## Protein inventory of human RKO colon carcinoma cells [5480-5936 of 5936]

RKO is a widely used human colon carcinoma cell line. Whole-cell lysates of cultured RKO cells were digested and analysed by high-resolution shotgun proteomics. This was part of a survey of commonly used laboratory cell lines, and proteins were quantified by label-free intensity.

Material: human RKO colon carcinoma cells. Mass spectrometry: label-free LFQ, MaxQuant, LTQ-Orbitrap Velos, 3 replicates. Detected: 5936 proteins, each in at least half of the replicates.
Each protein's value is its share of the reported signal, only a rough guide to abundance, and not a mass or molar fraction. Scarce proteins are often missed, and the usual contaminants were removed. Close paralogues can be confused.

5480. TULP3; 4.3 ppm, found in 2 of 3
5481. HID1; 4.3 ppm
5482. ZBED1; 4.3 ppm, found in 2 of 3
5483. RTTN; 4.3 ppm
5484. CNPY4; 4.3 ppm
5485. GMIP; 4.3 ppm, found in 2 of 3
5486. MMTAG2; 4.3 ppm, found in 2 of 3
5487. L3MBTL2; 4.3 ppm, found in 2 of 3
5488. SMPDL3B; 4.3 ppm
5489. BOD1L1; 4.3 ppm
5490. DEPDC5; 4.3 ppm
5491. SLC39A10; 4.3 ppm
5492. KLHDC3; 4.3 ppm
5493. PRKCZ; 4.3 ppm, found in 2 of 3
5494. HACD2; 4.3 ppm
5495. CEP43; 4.2 ppm, found in 2 of 3
5496. WFS1; 4.2 ppm
5497. PRR14L; 4.2 ppm, found in 2 of 3
5498. MET; 4.2 ppm
5499. SENP2; 4.2 ppm, found in 2 of 3
5500. LIMD1; 4.2 ppm
5501. PTGFRN; 4.2 ppm
5502. CSGALNACT2; 4.2 ppm, found in 2 of 3
5503. CAND2; 4.2 ppm, found in 2 of 3
5504. CEP128; 4.2 ppm, found in 2 of 3
5505. CD70; 4.1 ppm
5506. DAPK1; 4.1 ppm
5507. TTC21B; 4.1 ppm
5508. TSSC4; 4.1 ppm, found in 2 of 3
5509. SLC35B3; 4.1 ppm, found in 2 of 3
5510. VTI1B; 4.1 ppm
5511. GHDC; 4.1 ppm, found in 2 of 3
5512. BDH2; 4.1 ppm, found in 2 of 3
5513. PTEN; 4.1 ppm, found in 2 of 3
5514. KANK2; 4.1 ppm, found in 2 of 3
5515. RANBP10; 4.1 ppm, found in 2 of 3
5516. SDF2; 4 ppm
5517. TRAPPC1; 4 ppm
5518. TMEM106B; 4 ppm
5519. CENPC; 4 ppm
5520. PLEKHA5; 4 ppm
5521. NRP2; 4 ppm, found in 2 of 3
5522. WDR73; 4 ppm
5523. CDK16; 4 ppm, found in 2 of 3
5524. DNAJC6; 4 ppm
5525. MPP2; 4 ppm, found in 2 of 3
5526. SIPA1; 3.9 ppm, found in 2 of 3
5527. CETN3; 3.9 ppm
5528. CPE; 3.9 ppm, found in 2 of 3
5529. LRRC57; 3.9 ppm
5530. GEMIN2; 3.9 ppm
5531. RNF181; 3.9 ppm, found in 2 of 3
5532. DNM1; 3.9 ppm
5533. TADA2B; 3.9 ppm, found in 2 of 3
5534. WDR83; 3.9 ppm
5535. AMBRA1; 3.9 ppm, found in 2 of 3
5536. B4GALT7; 3.9 ppm, found in 2 of 3
5537. JUNB; 3.9 ppm, found in 2 of 3
5538. ZNF644; 3.9 ppm
5539. AMACR; 3.9 ppm
5540. NRP1; 3.9 ppm
5541. CHDH; 3.8 ppm, found in 2 of 3
5542. CLMN; 3.8 ppm
5543. KCTD15; 3.8 ppm, found in 2 of 3
5544. LRATD2; 3.8 ppm
5545. IFRD1; 3.8 ppm
5546. DDHD2; 3.8 ppm
5547. KIAA0864; 3.8 ppm, found in 2 of 3
5548. PMS2; 3.8 ppm, found in 2 of 3
5549. VAV3; 3.8 ppm
5550. IQSEC2; 3.7 ppm, found in 2 of 3
5551. CTDSPL; 3.7 ppm, found in 2 of 3
5552. DUSP9; 3.7 ppm
5553. CERS6; 3.7 ppm, found in 2 of 3
5554. MAP4K2; 3.7 ppm, found in 2 of 3
5555. L3MBTL3; 3.7 ppm
5556. DOCK11; 3.7 ppm
5557. GRAMD1A; 3.7 ppm
5558. HAUS5; 3.7 ppm, found in 2 of 3
5559. HSPG2; 3.7 ppm
5560. MANEA; 3.7 ppm, found in 2 of 3
5561. UQCRQ; 3.7 ppm, found in 2 of 3
5562. KIAA0930; 3.6 ppm, found in 2 of 3
5563. TMEM259; 3.6 ppm
5564. UPF3A; 3.6 ppm, found in 2 of 3
5565. RAPGEF1; 3.6 ppm, found in 2 of 3
5566. AFAP1; 3.6 ppm, found in 2 of 3
5567. RADX; 3.6 ppm, found in 2 of 3
5568. MTHFR; 3.6 ppm, found in 2 of 3
5569. S100A3; 3.6 ppm, found in 2 of 3
5570. GREB1; 3.6 ppm, found in 2 of 3
5571. LRRFIP2; 3.6 ppm, found in 2 of 3
5572. APTX; 3.6 ppm
5573. MDP1; 3.6 ppm, found in 2 of 3
5574. TLE5; 3.6 ppm, found in 2 of 3
5575. BCOR; 3.6 ppm
5576. TAOK2; 3.6 ppm, found in 2 of 3
5577. GDF15; 3.6 ppm
5578. TLN2; 3.6 ppm
5579. IFT57; 3.6 ppm, found in 2 of 3
5580. PARVB; 3.6 ppm, found in 2 of 3
5581. DHX32; 3.6 ppm
5582. BCL11B; 3.6 ppm, found in 2 of 3
5583. LIMCH1; 3.5 ppm
5584. KIF13A; 3.5 ppm, found in 2 of 3
5585. NMT2; 3.5 ppm, found in 2 of 3
5586. SLC25A35; 3.5 ppm, found in 2 of 3
5587. DCTN5; 3.5 ppm, found in 2 of 3
5588. CCNL2; 3.5 ppm
5589. RPP25; 3.5 ppm, found in 2 of 3
5590. TARBP2; 3.5 ppm
5591. GTPBP2; 3.5 ppm, found in 2 of 3
5592. PHYH; 3.5 ppm, found in 2 of 3
5593. ZNF185; 3.5 ppm
5594. ARID3A; 3.5 ppm
5595. ZBTB33; 3.5 ppm
5596. OSGEPL1; 3.5 ppm, found in 2 of 3
5597. ERCC6; 3.5 ppm, found in 2 of 3
5598. CYHR1; 3.5 ppm, found in 2 of 3
5599. MPDZ; 3.5 ppm
5600. IFT81; 3.5 ppm, found in 2 of 3
5601. PKMYT1; 3.4 ppm
5602. LPIN2; 3.4 ppm
5603. SP1; 3.4 ppm, found in 2 of 3
5604. NID1; 3.4 ppm, found in 2 of 3
5605. BRF1; 3.4 ppm, found in 2 of 3
5606. ATP2A3; 3.4 ppm
5607. SPRYD7; 3.4 ppm
5608. RAP2C; 3.4 ppm, found in 2 of 3
5609. FAM120B; 3.4 ppm, found in 2 of 3
5610. JMY; 3.4 ppm
5611. POLR2I; 3.4 ppm, found in 2 of 3
5612. RAD54L2; 3.4 ppm
5613. ALKBH7; 3.4 ppm
5614. GINS1; 3.4 ppm, found in 2 of 3
5615. MAU2; 3.4 ppm, found in 2 of 3
5616. CDK13; 3.4 ppm, found in 2 of 3
5617. HMG20B; 3.4 ppm
5618. FAM111B; 3.4 ppm, found in 2 of 3
5619. CLYBL; 3.4 ppm
5620. CYTH3; 3.4 ppm, found in 2 of 3
5621. GLIPR2; 3.4 ppm
5622. COBLL1; 3.4 ppm, found in 2 of 3
5623. SMG9; 3.4 ppm
5624. SCAF1; 3.4 ppm, found in 2 of 3
5625. OGDHL; 3.4 ppm, found in 2 of 3
5626. APOL2; 3.3 ppm, found in 2 of 3
5627. CDCA2; 3.3 ppm
5628. CEP192; 3.3 ppm, found in 2 of 3
5629. SCO1; 3.3 ppm, found in 2 of 3
5630. ZFAND6; 3.3 ppm, found in 2 of 3
5631. GON4L; 3.3 ppm
5632. PTMA; 3.3 ppm, found in 2 of 3
5633. ECD; 3.3 ppm, found in 2 of 3
5634. MAP7D1; 3.3 ppm
5635. BLTP3B; 3.3 ppm, found in 2 of 3
5636. BRCA1; 3.3 ppm, found in 2 of 3
5637. AKT3; 3.3 ppm
5638. TGOLN2; 3.3 ppm, found in 2 of 3
5639. MAP7; 3.3 ppm
5640. SLFN11; 3.3 ppm
5641. SDC2; 3.3 ppm, found in 2 of 3
5642. WDR19; 3.3 ppm, found in 2 of 3
5643. ARMCX2; 3.3 ppm, found in 2 of 3
5644. LENG9; 3.3 ppm, found in 2 of 3
5645. PIK3AP1; 3.3 ppm, found in 2 of 3
5646. PRMT9; 3.3 ppm
5647. AP1M2; 3.3 ppm
5648. ADNP2; 3.3 ppm, found in 2 of 3
5649. RPP25L; 3.3 ppm, found in 2 of 3
5650. SNX25; 3.3 ppm, found in 2 of 3
5651. CCNB2; 3.2 ppm, found in 2 of 3
5652. MTG1; 3.2 ppm
5653. B3GALT6; 3.2 ppm, found in 2 of 3
5654. AMD1; 3.2 ppm, found in 2 of 3
5655. ZMYND11; 3.2 ppm, found in 2 of 3
5656. LATS1; 3.2 ppm, found in 2 of 3
5657. MXRA7; 3.2 ppm, found in 2 of 3
5658. FAM120C; 3.2 ppm, found in 2 of 3
5659. WEE1; 3.2 ppm, found in 2 of 3
5660. SNX33; 3.2 ppm
5661. PLAU; 3.2 ppm, found in 2 of 3
5662. MMP14; 3.2 ppm
5663. PLCL2; 3.2 ppm, found in 2 of 3
5664. SLC25A40; 3.2 ppm
5665. EPCAM; 3.2 ppm, found in 2 of 3
5666. ARHGAP21; 3.1 ppm
5667. RSRC2; 3.1 ppm
5668. UGCG; 3.1 ppm
5669. TM2D3; 3.1 ppm, found in 2 of 3
5670. CUL7; 3.1 ppm, found in 2 of 3
5671. NAPB; 3.1 ppm, found in 2 of 3
5672. SLC44A2; 3.1 ppm
5673. ICAM3; 3.1 ppm, found in 2 of 3
5674. ATP5IF1; 3.1 ppm, found in 2 of 3
5675. ADAM15; 3.1 ppm
5676. DMXL1; 3 ppm
5677. CCDC137; 3 ppm, found in 2 of 3
5678. NCOA2; 3 ppm, found in 2 of 3
5679. NAGLU; 3 ppm, found in 2 of 3
5680. SPDL1; 3 ppm
5681. ZNF428; 3 ppm, found in 2 of 3
5682. MTA3; 3 ppm, found in 2 of 3
5683. COMMD1; 3 ppm, found in 2 of 3
5684. ING2; 3 ppm, found in 2 of 3
5685. FILIP1L; 3 ppm
5686. BIN3; 3 ppm, found in 2 of 3
5687. ARB2A; 3 ppm, found in 2 of 3
5688. CAMK1D; 3 ppm
5689. DBF4; 3 ppm, found in 2 of 3
5690. NFKBIE; 3 ppm
5691. TCEAL4; 3 ppm
5692. KIFC1; 3 ppm
5693. LZTR1; 3 ppm
5694. FAT1; 3 ppm, found in 2 of 3
5695. MTARC1; 2.9 ppm
5696. ICA1; 2.9 ppm, found in 2 of 3
5697. RFTN1; 2.9 ppm, found in 2 of 3
5698. PTK2B; 2.9 ppm
5699. NXN; 2.9 ppm, found in 2 of 3
5700. PLCH1; 2.9 ppm, found in 2 of 3
5701. FSD1; 2.9 ppm, found in 2 of 3
5702. AGFG2; 2.9 ppm, found in 2 of 3
5703. PIGA; 2.9 ppm, found in 2 of 3
5704. TYW3; 2.9 ppm, found in 2 of 3
5705. CEP85; 2.9 ppm, found in 2 of 3
5706. PTGES; 2.9 ppm, found in 2 of 3
5707. SH2B1; 2.9 ppm, found in 2 of 3
5708. RAB34; 2.9 ppm, found in 2 of 3
5709. IGF1R; 2.9 ppm, found in 2 of 3
5710. COQ10B/COQ10A; 2.9 ppm, found in 2 of 3
5711. MEAF6; 2.8 ppm, found in 2 of 3
5712. NFIA; 2.8 ppm, found in 2 of 3
5713. UBE2T; 2.8 ppm
5714. DAB2; 2.8 ppm
5715. RSAD1; 2.8 ppm, found in 2 of 3
5716. SNX14; 2.8 ppm, found in 2 of 3
5717. CDC42EP4; 2.8 ppm
5718. CSNK1G1; 2.8 ppm, found in 2 of 3
5719. TWNK; 2.8 ppm, found in 2 of 3
5720. ZNF768; 2.8 ppm, found in 2 of 3
5721. NGEF; 2.8 ppm, found in 2 of 3
5722. MYO9A; 2.8 ppm, found in 2 of 3
5723. IFI30; 2.8 ppm, found in 2 of 3
5724. MCRIP2; 2.8 ppm
5725. GALNT3; 2.8 ppm
5726. COX17; 2.7 ppm, found in 2 of 3
5727. XYLT2; 2.7 ppm, found in 2 of 3
5728. SULT2B1; 2.7 ppm
5729. CRYBG1; 2.7 ppm
5730. SNIP1; 2.7 ppm, found in 2 of 3
5731. CCM2; 2.7 ppm, found in 2 of 3
5732. SPTY2D1; 2.7 ppm, found in 2 of 3
5733. DGKH; 2.7 ppm, found in 2 of 3
5734. RAPH1; 2.7 ppm, found in 2 of 3
5735. NSL1; 2.7 ppm, found in 2 of 3
5736. SLC9A1; 2.6 ppm, found in 2 of 3
5737. DCAF6; 2.6 ppm, found in 2 of 3
5738. GGA2; 2.6 ppm, found in 2 of 3
5739. CLN5; 2.6 ppm, found in 2 of 3
5740. WLS; 2.6 ppm, found in 2 of 3
5741. ZNF687; 2.6 ppm, found in 2 of 3
5742. MED13; 2.6 ppm, found in 2 of 3
5743. FEM1B; 2.6 ppm, found in 2 of 3
5744. HMGCR; 2.6 ppm, found in 2 of 3
5745. RNF6; 2.6 ppm, found in 2 of 3
5746. GGCX; 2.6 ppm, found in 2 of 3
5747. WRAP73; 2.6 ppm
5748. MACO1; 2.6 ppm, found in 2 of 3
5749. PLCD3; 2.6 ppm
5750. CWC15; 2.6 ppm
5751. HRAS; 2.6 ppm
5752. ICMT; 2.6 ppm, found in 2 of 3
5753. KLHL7; 2.5 ppm, found in 2 of 3
5754. TRMT2B; 2.5 ppm, found in 2 of 3
5755. CDR2; 2.5 ppm
5756. TMEM222; 2.5 ppm, found in 2 of 3
5757. GSTCD; 2.5 ppm, found in 2 of 3
5758. CCDC117; 2.5 ppm, found in 2 of 3
5759. AP1S2; 2.5 ppm, found in 2 of 3
5760. KIAA0319L; 2.5 ppm
5761. OSBPL7; 2.5 ppm, found in 2 of 3
5762. EDEM3; 2.5 ppm, found in 2 of 3
5763. CTDSPL2; 2.4 ppm, found in 2 of 3
5764. ESRP2; 2.4 ppm, found in 2 of 3
5765. SGSM3; 2.4 ppm, found in 2 of 3
5766. CWF19L2; 2.4 ppm
5767. CAB39L; 2.4 ppm
5768. PTPN14; 2.4 ppm, found in 2 of 3
5769. WWC3; 2.4 ppm, found in 2 of 3
5770. MAN2B2; 2.4 ppm
5771. OSMR; 2.4 ppm, found in 2 of 3
5772. CEP350; 2.4 ppm, found in 2 of 3
5773. STAT2; 2.4 ppm, found in 2 of 3
5774. PAM; 2.4 ppm, found in 2 of 3
5775. SFT2D3; 2.4 ppm, found in 2 of 3
5776. CEP63; 2.4 ppm, found in 2 of 3
5777. MMAA; 2.4 ppm
5778. TMOD1; 2.4 ppm, found in 2 of 3
5779. PODXL; 2.4 ppm, found in 2 of 3
5780. SAV1; 2.4 ppm
5781. SBF2; 2.4 ppm
5782. FANCA; 2.4 ppm, found in 2 of 3
5783. SDC4; 2.4 ppm
5784. PCGF6; 2.4 ppm, found in 2 of 3
5785. P2RX4; 2.4 ppm, found in 2 of 3
5786. MAZ; 2.3 ppm, found in 2 of 3
5787. STAP2; 2.3 ppm, found in 2 of 3
5788. NAB2; 2.3 ppm
5789. B3GAT3; 2.3 ppm, found in 2 of 3
5790. METTL9; 2.3 ppm, found in 2 of 3
5791. MAP2K6; 2.3 ppm, found in 2 of 3
5792. TARBP1; 2.3 ppm, found in 2 of 3
5793. RBPMS; 2.3 ppm
5794. HDGFL3; 2.3 ppm, found in 2 of 3
5795. CLEC11A; 2.3 ppm, found in 2 of 3
5796. TRIM47; 2.3 ppm
5797. BRPF3; 2.3 ppm, found in 2 of 3
5798. GPC1; 2.3 ppm, found in 2 of 3
5799. PLPP6; 2.3 ppm
5800. SUMF1; 2.3 ppm, found in 2 of 3
5801. ARID3B; 2.3 ppm
5802. LSR; 2.2 ppm
5803. ACAD10; 2.2 ppm
5804. NAA38; 2.2 ppm, found in 2 of 3
5805. ANXA9; 2.2 ppm, found in 2 of 3
5806. KLHL42; 2.2 ppm, found in 2 of 3
5807. ENDOG; 2.2 ppm
5808. ATAD2B; 2.2 ppm, found in 2 of 3
5809. PAXIP1; 2.2 ppm, found in 2 of 3
5810. ADAT1; 2.2 ppm, found in 2 of 3
5811. RIPOR2; 2.1 ppm, found in 2 of 3
5812. SMIM20; 2.1 ppm, found in 2 of 3
5813. TRIM9; 2.1 ppm, found in 2 of 3
5814. TAF1A; 2.1 ppm, found in 2 of 3
5815. MAN2A2; 2.1 ppm
5816. ZMIZ1; 2.1 ppm, found in 2 of 3
5817. LRCH1; 2.1 ppm, found in 2 of 3
5818. RDH10; 2.1 ppm, found in 2 of 3
5819. GULP1; 2.1 ppm
5820. TTC13; 2.1 ppm, found in 2 of 3
5821. PTS; 2.1 ppm, found in 2 of 3
5822. PARP12; 2.1 ppm, found in 2 of 3
5823. VRK3; 2.1 ppm
5824. ANK2; 2.1 ppm
5825. DYNC2LI1; 2.1 ppm
5826. TMEM50A; 2.1 ppm, found in 2 of 3
5827. RBM33; 2 ppm, found in 2 of 3
5828. CHN1; 2 ppm, found in 2 of 3
5829. HSPB8; 2 ppm, found in 2 of 3
5830. VAMP8; 2 ppm, found in 2 of 3
5831. SZRD1; 2 ppm, found in 2 of 3
5832. FOSL2; 2 ppm
5833. YIPF4; 2 ppm, found in 2 of 3
5834. GALNT4; 2 ppm, found in 2 of 3
5835. PAN3; 2 ppm, found in 2 of 3
5836. Q6ZNF7 (cDNA FLJ16146 fis, clone BRAMY2040159, highly similar to Homo sapiens MRIP-1 mRNA); 2 ppm
5837. SNAPC4; 2 ppm, found in 2 of 3
5838. UBQLN2; 2 ppm
5839. DLG3; 1.9 ppm
5840. TRAF4; 1.9 ppm, found in 2 of 3
5841. LIMK1; 1.9 ppm, found in 2 of 3
5842. NIN; 1.9 ppm, found in 2 of 3
5843. NIBAN1; 1.9 ppm, found in 2 of 3
5844. BMP2K; 1.9 ppm
5845. SH3BGRL2; 1.9 ppm, found in 2 of 3
5846. MRC2; 1.9 ppm, found in 2 of 3
5847. FBXO4; 1.8 ppm, found in 2 of 3
5848. AMMECR1; 1.8 ppm
5849. CHSY1; 1.8 ppm, found in 2 of 3
5850. ENTPD5; 1.8 ppm
5851. R3HDM4; 1.8 ppm
5852. CREB1; 1.8 ppm, found in 2 of 3
5853. TPBG; 1.8 ppm
5854. ZRSR2; 1.8 ppm, found in 2 of 3
5855. TRAF7; 1.8 ppm
5856. DVL1/DVL1P1; 1.8 ppm, found in 2 of 3
5857. SAMD1; 1.8 ppm, found in 2 of 3
5858. SETD1B; 1.8 ppm, found in 2 of 3
5859. C9JQM5; 1.8 ppm, found in 2 of 3
5860. ZNF579; 1.7 ppm
5861. BCL7A; 1.7 ppm, found in 2 of 3
5862. ITGA1; 1.7 ppm, found in 2 of 3
5863. NRBP2; 1.7 ppm, found in 2 of 3
5864. PRELID3B; 1.7 ppm, found in 2 of 3
5865. TGFBR1; 1.7 ppm, found in 2 of 3
5866. ATG101; 1.7 ppm, found in 2 of 3
5867. JMJD7/PLA2G4B; 1.7 ppm, found in 2 of 3
5868. PPFIBP2; 1.6 ppm, found in 2 of 3
5869. ABCG2; 1.6 ppm, found in 2 of 3
5870. FGD3; 1.6 ppm, found in 2 of 3
5871. VAMP5; 1.6 ppm
5872. PFKFB4; 1.6 ppm, found in 2 of 3
5873. PDSS1; 1.6 ppm, found in 2 of 3
5874. POF1B; 1.6 ppm, found in 2 of 3
5875. UBE3B; 1.5 ppm, found in 2 of 3
5876. MAGI3; 1.5 ppm, found in 2 of 3
5877. P3H3; 1.5 ppm, found in 2 of 3
5878. TBC1D8B; 1.5 ppm, found in 2 of 3
5879. DAB2IP; 1.5 ppm, found in 2 of 3
5880. GPR108; 1.5 ppm, found in 2 of 3
5881. CEP78; 1.5 ppm, found in 2 of 3
5882. LRIF1; 1.5 ppm, found in 2 of 3
5883. WWOX; 1.5 ppm, found in 2 of 3
5884. SLC6A15; 1.5 ppm
5885. MX1; 1.5 ppm, found in 2 of 3
5886. TRAF6; 1.5 ppm, found in 2 of 3
5887. GORASP1; 1.5 ppm, found in 2 of 3
5888. AHR; 1.5 ppm, found in 2 of 3
5889. CTSH; 1.5 ppm, found in 2 of 3
5890. DPYD; 1.4 ppm, found in 2 of 3
5891. MYL1; 1.4 ppm, found in 2 of 3
5892. LIN37; 1.3 ppm, found in 2 of 3
5893. GDA; 1.3 ppm
5894. FADS3; 1.3 ppm, found in 2 of 3
5895. ZNF574; 1.3 ppm
5896. TMEM65; 1.3 ppm, found in 2 of 3
5897. TAF3; 1.3 ppm, found in 2 of 3
5898. TSPAN6; 1.3 ppm, found in 2 of 3
5899. NEURL4; 1.2 ppm, found in 2 of 3
5900. CENPX; 1.2 ppm, found in 2 of 3
5901. AP3M2; 1.2 ppm
5902. PPTC7; 1.2 ppm, found in 2 of 3
5903. XRCC3; 1.2 ppm, found in 2 of 3
5904. ABCC5; 1.2 ppm, found in 2 of 3
5905. CARMIL2; 1.2 ppm, found in 2 of 3
5906. KLHL14; 1.1 ppm, found in 2 of 3
5907. SEZ6L2; 1.1 ppm, found in 2 of 3
5908. USP38; 1.1 ppm, found in 2 of 3
5909. MORC4; 1.1 ppm, found in 2 of 3
5910. ZFYVE21; 1.1 ppm, found in 2 of 3
5911. C1orf122; 1 ppm, found in 2 of 3
5912. TFAP2C; 1 ppm, found in 2 of 3
5913. KDM1B; 1 ppm, found in 2 of 3
5914. RBL2; 0.98 ppm, found in 2 of 3
5915. SDHAF4; 0.92 ppm, found in 2 of 3
5916. VMP1; 0.89 ppm, found in 2 of 3
5917. IRF6; 0.87 ppm, found in 2 of 3
5918. TSPYL2; 0.86 ppm, found in 2 of 3
5919. WDR13; 0.86 ppm, found in 2 of 3
5920. PRMT6; 0.85 ppm, found in 2 of 3
5921. ZNF512B; 0.83 ppm
5922. DDX19B; 0.81 ppm, found in 2 of 3
5923. TMOD2; 0.79 ppm, found in 2 of 3
5924. HSD17B8; 0.77 ppm, found in 2 of 3
5925. UGGT2; 0.77 ppm, found in 2 of 3
5926. ZDHHC17; 0.76 ppm, found in 2 of 3
5927. B4DJJ3 (cDNA FLJ52307); 0.72 ppm, found in 2 of 3
5928. MARF1; 0.71 ppm, found in 2 of 3
5929. SHFL; 0.66 ppm, found in 2 of 3
5930. ZNF740; 0.62 ppm, found in 2 of 3
5931. C4BPA; 0.53 ppm
5932. SERPINB5; 0.48 ppm, found in 2 of 3
5933. LRRC58; 0.43 ppm, found in 2 of 3
5934. SCRN2; 0.43 ppm, found in 2 of 3
5935. RAD9A; 0.32 ppm, found in 2 of 3
5936. MYPN; 0.23 ppm, found in 2 of 3